## HAT1 (Histone acetyltransferase type B catalytic subunit), Homo sapiens (entries 1 to 226 of 906)

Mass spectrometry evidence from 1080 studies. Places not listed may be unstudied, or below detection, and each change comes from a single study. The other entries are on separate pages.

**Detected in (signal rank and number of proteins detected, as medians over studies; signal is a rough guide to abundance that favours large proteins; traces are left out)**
• hESC-derived organoids; #620 of 7200 (1 study)
• 1321N1 cells; #760 of 11000 (1 study)
• U1 cells (Homo sapiens with Human immunodeficiency virus 1); #630 of 6400 (1 study)
• HPB-ALL cells; #450 of 3200 (1 study)
• SK-MEL-2 cells; #650 of 6600 (1 study)
• KYSE-270 cells; #760 of 8300 (1 study)
• A375R cells; #640 of 5600 (1 study)
• SUP-T1 cells; #450 of 2700 (2 studies, 370 to 520)
• MNT-1 cells; #650 of 5800 (2 studies, 420 to 890)
• Ramos cells; #580 of 4500 (5 studies, 400 to 1000)
• glioma stem cells; #740 of 7000 (3 studies, 660 to 930)
• PEER cells; #520 of 3400 (1 study)
• Flp-In 293 cells; #790 of 7700 (1 study)
• K562 cells; #700 of 5900 (24 studies, middle half 530 to 870)
• HEK293 Flp-In cells; #840 of 8400 (1 study)
• osteosarcoma cells; #780 of 7100 (1 study)
• LS180 cells; #970 of 11000 (1 study)
• LPS141 cells; #760 of 6600 (1 study)
• low-grade serous ovarian cancer cells; #550 of 3400 (1 study)
• NCI-H2030 cells; #720 of 5600 (2 studies, 530 to 920)
• A673 cells; #740 of 5900 (2 studies, 730 to 760)
• A431 cells; #770 of 6200 (4 studies, 450 to 2200)
• neural stem cells; #900 of 8400 (2 studies, 800 to 1000)
• trophectoderm-like cells; #920 of 8600 (1 study)
• 451Lu cells; #630 of 4000 (1 study)
• LOUCY cells; #600 of 3600 (1 study)
• NT2-D1 cells; #710 of 4800 (1 study)
• HMy2.C1R cells; #900 of 7700 (1 study)
• THP-1 cells (Homo sapiens with Semliki Forest virus); #720 of 4900 (1 study)
• COR-L24 cells; #940 of 8500 (1 study)
• colon cancer cells; #810 of 6100 (1 study)
• MOLT-4 cells; #780 of 5600 (2 studies, 680 to 870)
• Ewing sarcoma cells; #890 of 7300 (1 study)
• A2780 cells; #830 of 6100 (4 studies, 620 to 1300)
• KARPAS-45 cells; #610 of 3400 (1 study)
• U937 cells; #780 of 5400 (6 studies, 330 to 1800)
• P12-ICHIKAWA cells; #620 of 3300 (1 study)
• MDA-MB-415 cells; #680 of 4000 (1 study)
• glioblastoma stem cells; #620 of 3400 (1 study)
• NCI-H660 cells; #1000 of 9500 (1 study)
• SK-MEL-239 cells; #740 of 4700 (1 study)
• HAP1 cells; #910 of 7000 (12 studies, middle half 750 to 1200)
• Jurkat cells; #820 of 5600 (19 studies, middle half 550 to 1000)
• QBI-293 cells; #920 of 7000 (1 study)
• ES-2 cells; #770 of 4800 (1 study)
• OECM-1 cells; #910 of 6700 (1 study)
• blastocyst; #850 of 5800 (1 study)
• OV81.2 cells; #950 of 7200 (1 study)
• MM.1S cells; #850 of 5600 (8 studies, middle half 720 to 1200)
• AC16 cells; #910 of 6500 (2 studies, 820 to 1000)
• C1R cells; #540 of 2200 (1 study)
• IGROV1 cells; #820 of 5200 (1 study)
• hTERT RPE-1 cells; #980 of 7100 (3 studies, 850 to 2300)
• giant cell tumor of bone cells; #970 of 7000 (1 study)
• bone marrow stromal stem cells; #700 of 3700 (1 study)
• SIG-M5 cells; #890 of 5800 (1 study)
• HSB-2 cells; #670 of 3300 (1 study)
• stem cell-derived cerebral organoids; #870 of 5600 (1 study)
• SK-MEL-28 cells; #980 of 7000 (2 studies, 840 to 1100)
• NALM-6 cells; #1100 of 8100 (1 study)
• HEK293 cells; #880 of 5500 (51 studies, middle half 610 to 1200)
• hematopoietic stem cells; #690 of 3500 (1 study)
• KURAMOCHI cells; #850 of 5100 (1 study)
• THP-1 cells; #800 of 4400 (20 studies, middle half 650 to 1100)
• C-28/I2 cells; #740 of 3800 (1 study)
• CCRF-CEM cells; #720 of 3600 (1 study)
• SW620 cells; #860 of 5000 (6 studies, 780 to 2900)
• HEK293T cells; #870 of 5200 (47 studies, middle half 710 to 1200)
• MOLT-16 cells; #700 of 3400 (1 study)
• HepAD38 cells; #800 of 4400 (1 study)
• H4 neuroglioma cells; #710 of 3500 (1 study)
• LS174T cells; #840 of 4700 (2 studies, 730 to 940)
• ALL-SIL cells; #700 of 3300 (1 study)
• Huh-7 Lunet cells; #640 of 2700 (1 study)
• H460 cells; #850 of 4800 (2 studies, 450 to 1300)
• OCI cells; #670 of 2900 (1 study)
• LUHMES cells; #860 of 4700 (2 studies)
• mobilized peripheral blood CD34+ cells; #1100 of 8300 (1 study)
• NCI-H1650 cells; #720 of 3300 (1 study)
• HUVEC-CS cells; #970 of 5900 (1 study)
• A431/CCKBR cells; #750 of 3500 (1 study)
• RPMI-8226 cells; #880 of 4900 (3 studies, 860 to 1700)
• Merkel cell carcinoma xenograft tumor (Homo sapiens with Mus musculus); #1300 of 11000 (1 study)
• SaOS-2 cells; #950 of 5400 (2 studies, 860 to 1000)
• CD8+ CAR-T cells; #1000 of 6400 (1 study)
• HL-60 cells; #880 of 4600 (6 studies, 410 to 1900)
• U2OS cells; #920 of 5000 (19 studies, middle half 640 to 1300)
• JHOC-5 cells; #1100 of 6900 (2 studies, 1000 to 1100)
• cultured cancer cells; #1200 of 8300 (1 study)
• LP-1 cells; #1200 of 8100 (1 study)
• T-REx-293 cells; #1100 of 7100 (2 studies)
• MOLM-13 cells; #920 of 4800 (4 studies, 190 to 1400)
• iPSC-derived cardiomyocyte differentiation culture; #880 of 4400 (1 study)
• BEAS-2B cells; #670 of 2500 (3 studies, 650 to 680)
• CD4+ CAR-T cells; #960 of 5100 (1 study)
• Huh7 cells; #1100 of 6900 (13 studies, middle half 940 to 2000)
• H1299 cells; #1200 of 7300 (3 studies, 720 to 1200)
• H441 cells; #1200 of 7700 (2 studies, 1100 to 1200)
• jejunal enteroids; #1100 of 6700 (1 study)
• WM239A cells; #1200 of 7200 (1 study)
• Expi293F cells; #810 of 3400 (1 study)
• H4 cells; #990 of 5100 (1 study)
• MEG-01 cells; #1200 of 7300 (2 studies, 930 to 1500)
• AML blasts; #1100 of 5800 (2 studies, 670 to 1500)
• OCI-AML5 cells; #1100 of 5900 (1 study)
• MO3.13 cells; #580 of 1700 (3 studies, 560 to 760)
• leukemic stem/progenitor cells; #1200 of 7800 (1 study)
• KBM-7 cells; #1200 of 7500 (1 study)
• iPSC-derived midbrain progenitor cells; #1200 of 6700 (1 study)
• LM3 cells; #1000 of 5300 (1 study)
• iPS cells; #820 of 3400 (5 studies, 640 to 1800)
• lymphoma cell lines; #1400 of 9100 (1 study)
• MV4-11 cells; #1100 of 6300 (6 studies, 690 to 1300)
• CaOV3 cells; #1000 of 5000 (1 study)
• OCI-AML2 cells; #1100 of 5200 (2 studies, 1000 to 1100)
• PNT1A cells; #1100 of 5300 (1 study)
• induced pluripotent stem cells; #1200 of 7200 (19 studies, middle half 870 to 1400)
• HCT116 cells; #1100 of 5300 (33 studies, middle half 940 to 1400)
• BLM cells; #1300 of 7700 (1 study)
• HMEC-1 cells; #840 of 3300 (1 study)
• pancreatic stellate cells; #950 of 4200 (1 study)
• T47D cells; #960 of 4300 (8 studies, middle half 920 to 1400)
• H9 embryonic stem cells; #1000 of 4600 (1 study)
• mammary epithelial and breast cancer cell lines; #970 of 4300 (1 study)
• Ewing sarcoma xenograft tumors (Homo sapiens with Mus musculus); #1100 of 5600 (1 study)
• SK-MEL-147 cells; #1300 of 8000 (1 study)
• Caki-2 cells; #850 of 3300 (1 study)
• NB4 cells; #1000 of 4900 (2 studies, 1000 to 1100)
• 293T cells; #1100 of 5400 (2 studies, 750 to 1400)
• pluripotent stem cells; #1100 of 5600 (1 study)
• double-positive cells; #1100 of 5800 (1 study)
• SW480 cells; #1200 of 6500 (9 studies, middle half 1100 to 2300)
• naive pluripotent stem cells; #990 of 4300 (1 study)
• MFM223 and MDA-MB-231 cells; #1300 of 6900 (1 study)
• SKM-1 cells; #1200 of 6000 (1 study)
• EOL-1 cells; #1200 of 5900 (1 study)
• HEL cells; #1100 of 5500 (1 study)
• Huh7 xenograft tumor (Homo sapiens with Mus musculus); #1000 of 4400 (1 study)
• SU-DIPGXIII cells; #780 of 2600 (1 study)
• A549-ACE2 cells (Homo sapiens with Severe acute respiratory syndrome-related coronavirus); #1200 of 5700 (1 study)
• EGI-1 cells; #1200 of 5800 (1 study)
• Huh7 cells (Homo sapiens with Dengue virus); #660 of 1800 (1 study)
• CD34+ bone marrow cells; #1000 of 4100 (1 study)
• neural progenitor cells; #980 of 4000 (6 studies, 810 to 1600)
• Panc-1 cells; #1200 of 5600 (8 studies, middle half 1100 to 1400)
• telencephalic organoids; #1200 of 5900 (1 study)
• A549-ACE2 cells; #1200 of 5700 (3 studies, 770 to 1600)
• OPM-2 cells; #1400 of 8100 (1 study)
• Flp-In T-REx 293 cells; #1400 of 8300 (1 study)
• MIA PaCa-2 cells; #1100 of 5200 (11 studies, middle half 910 to 1300)
• A375 cells; #1200 of 5900 (14 studies, middle half 1100 to 2000)
• Huh7 cells (Homo sapiens with Zika virus); #680 of 1800 (1 study)
• neuroepithelial stem cells; #910 of 3200 (1 study)
• PL-21 cells; #1200 of 5700 (1 study)
• MDA-MB-468 cells; #1200 of 5600 (5 studies, 750 to 3100)
• PSN1 cells; #1500 of 8900 (1 study)
• A1847 cells; #1100 of 4400 (1 study)
• patient-derived glioblastoma cells; #1000 of 4100 (1 study)
• ACHN cells; #950 of 3400 (1 study)
• BT-20 cells; #1300 of 6000 (2 studies, 740 to 1800)
• RD cells; #1400 of 7700 (2 studies, 1200 to 1600)
• 293T cells (Homo sapiens with Severe acute respiratory syndrome coronavirus 2); #1400 of 7600 (1 study)
• HMC3 cells; #1500 of 8100 (2 studies, 690 to 2200)
• TIG-3 cells; #1300 of 6700 (1 study)
• ECRF24 cells; #940 of 3300 (1 study)
• SUM159PT cells; #1200 of 5600 (5 studies, 490 to 3600)
• ME-1 cells; #1200 of 5800 (1 study)
• ACH-3P cells; #840 of 2600 (1 study)
• IMR-90 cells; #1400 of 7500 (1 study)
• A549 cells (Homo sapiens with Influenza B virus); #1200 of 5300 (1 study)
• neuroblastoma cells; #1000 of 3800 (1 study)
• iPSC-derived cardiac cells; #1400 of 6800 (1 study)
• low-density neutrophils; #940 of 3200 (1 study)
• RD cells (Homo sapiens with Enterovirus A71); #840 of 2600 (1 study)
• peripheral blood AML blasts; #1200 of 5500 (1 study)
• A549 cells (Homo sapiens with Influenza A virus); #1400 of 7100 (4 studies, 1300 to 3200)
• NCI-H1568 cells; #1400 of 7200 (1 study)
• A549-ACE2 cells (Homo sapiens with Severe acute respiratory syndrome coronavirus 2); #1300 of 5700 (3 studies, 740 to 1800)
• KG-1a cells; #1300 of 6000 (1 study)
• trophoblast stem cells; #1200 of 5200 (2 studies)
• U251 cells; #1200 of 5400 (3 studies, 630 to 1700)
• UMRC-2 cells; #830 of 2400 (1 study)
• Kasumi-1 cells; #1100 of 4500 (3 studies, 440 to 2600)
• SiHa cells (Homo sapiens with Human papillomavirus type 16); #1100 of 3900 (1 study)
• MCF-7 cells; #1200 of 4600 (31 studies, middle half 870 to 1600)
• BT-549 cells; #1300 of 5900 (4 studies, 800 to 1600)
• HBEC3-KT cells; #1200 of 4600 (1 study)
• PLB-985 cells; #1300 of 5900 (1 study)
• RT-112 cells; #870 of 2600 (2 studies, 560 to 1200)
• MelJuSo cells; #1200 of 5000 (2 studies, 1100 to 1300)
• SH-SY5Y cells; #1500 of 7100 (15 studies, middle half 860 to 2000)
• KG-1 cells; #1300 of 6000 (1 study)
• tonsil; #1200 of 5000 (1 study)
• SCaBER cells; #1300 of 5400 (1 study)
• teratoma; #1000 of 3400 (1 study)
• cerebral organoids; #1300 of 5400 (7 studies, 890 to 3900)
• PC-3 and PC-3M cells; #890 of 2600 (1 study)
• RKO cells; #1300 of 5200 (9 studies, middle half 1200 to 1500)
• OVSAHO cells; #1200 of 5000 (1 study)
• podocytes; #900 of 2700 (2 studies)
• 1BR3-hTERT cells; #1500 of 7400 (1 study)
• MD55A3 cells; #1500 of 7700 (1 study)
• HPAC cells; #1100 of 4300 (2 studies, 1100 to 1200)
• germinal vesicle oocytes; #1400 of 6000 (1 study)
• prostate cancer cells; #1600 of 8400 (2 studies, 940 to 2300)
• OVCAR-8 cells; #1400 of 6000 (3 studies, 620 to 1700)
• T cells; #1100 of 3900 (6 studies, 530 to 1900)
• urothelial tumoroids; #1100 of 3800 (1 study)
• SU.86.86 cells; #1600 of 7900 (1 study)
• urothelial tumor cells; #1100 of 3700 (1 study)
• embryoid bodies; #1500 of 7200 (1 study)
• prostate tumor orthograft (Homo sapiens with Mus musculus); #970 of 3000 (1 study)
• Huh7 cells (Homo sapiens with Poliovirus); #760 of 1800 (1 study)
• Hs 578T cells; #1400 of 5600 (2 studies, 1100 to 1600)
• SK-OV-3 cells; #1300 of 4900 (2 studies, 1200 to 1300)
• LNCaP cells; #1400 of 6000 (7 studies, 1000 to 2100)
• NCI-H292 cells; #820 of 2000 (1 study)
• SeAx cells; #1100 of 3500 (1 study)
• Mono-Mac-6 cells; #1400 of 6000 (1 study)
• triple-negative breast cancer cells; #880 of 2300 (1 study)
• NIH:OVCAR-3 cells; #1300 of 4900 (1 study)
• WaGa cells (Homo sapiens with Merkel cell polyomavirus); #1200 of 4200 (1 study)
• 2-cell embryo; #1400 of 6100 (1 study)
• embryonic stem cells; #1600 of 7100 (6 studies, 960 to 2100)
• MM6 cells; #1400 of 5900 (1 study)
• HEK293A cells; #1200 of 4400 (1 study)